== CD300LF (CMRF35-like molecule 1) in Homo sapiens ==

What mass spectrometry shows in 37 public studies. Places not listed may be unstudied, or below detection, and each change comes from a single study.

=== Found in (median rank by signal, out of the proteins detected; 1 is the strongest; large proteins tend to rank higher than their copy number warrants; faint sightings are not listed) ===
- urine [#840 of 2000 (5 studies, 510 to 1800)]
- intermediate monocytes [#1300 of 4100 (1 study)]
- monocyte-derived macrophages [#1900 of 4300 (3 studies, 1800 to 2200)]
- iPSC-derived microglia [#2500 of 6700 (2 studies, 2000 to 3000)]
- Kasumi-1 cells [#2200 of 4500 (1 study)]
- neutrophils [#2000 of 2900 (3 studies, 2000 to 2200)]
- monocytes [#2300 of 3400 (2 studies, 2000 to 2500)]
- blood neutrophils [#2400 of 4000 (6 studies, 1400 to 2900)]
- OCI-AML3 cells [#2800 of 5200 (2 studies, 1500 to 4100)]
- microglia [#3800 of 7200 (1 study)]
- MV4-11 cells [#4200 of 8400 (2 studies, 2700 to 5600)]
- peripheral blood mononuclear cells [#3700 of 6300 (2 studies, 3500 to 4000)]
- peripheral blood AML blasts [#3700 of 5500 (1 study)]
- SKM-1 cells [#4200 of 6000 (1 study)]
- iPSC-derived macrophages [#5400 of 9100 (1 study)]
- pancreatic tumor [#4900 of 7600 (1 study)]
- mobilized peripheral blood CD34+ cells [#5200 of 8300 (1 study)]
- leukemic stem/progenitor cells [#5100 of 7800 (1 study)]

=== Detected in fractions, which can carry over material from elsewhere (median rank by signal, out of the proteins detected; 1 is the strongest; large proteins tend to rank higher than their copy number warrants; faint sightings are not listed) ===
- monocytes, cell surface [#57 of 500 (1 study)]
- THP-1 cells, cell surface [#85 of 540 (1 study)]

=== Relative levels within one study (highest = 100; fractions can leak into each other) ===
- COG-LL-394h cells 100, Kasumi-10 cells 96, COG-LL-355h cells 53, MHH-CALL-4 cells 36, down to CCRF-SB cells 4

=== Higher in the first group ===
- human HL-60 clone 15 cells | sodium butyrate (0.5 mM, 5 days) vs undifferentiated | 1.7x (n=4)
- human HL-60 clone 15 cells | sodium butyrate plus IL-5 (5 days) vs undifferentiated | 2.1x (n=4)
- in vitro polarized macrophages derived from blood monocytes of healthy donors | M1 polarization (LPS + IFN-gamma) vs M2 polarization (IL-4 + IL-13) | 2x (n=3)
- monocyte-derived myeloid cells from healthy human blood donors | CAF-induced MDSC vs immature dendritic cells | quantified only in CAF-induced MDSC (n=3)
- urine of people in living kidney transplantation | recipients 4 weeks after transplantation vs donors before transplantation | 1.9x (n=23)
- urine of people in living kidney transplantation | recipients 1 year after transplantation vs donors before transplantation | 3x (n=4)

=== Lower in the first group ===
- human MOLM-14 acute myeloid leukemia cells | 100 nM crenolanib vs DMSO control | 1.7x (n=3)

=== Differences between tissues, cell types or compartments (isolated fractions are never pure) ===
- Homo sapiens | low-density vs normal-density neutrophils, both from G-CSF-treated donors | 4.9x lower (n=6)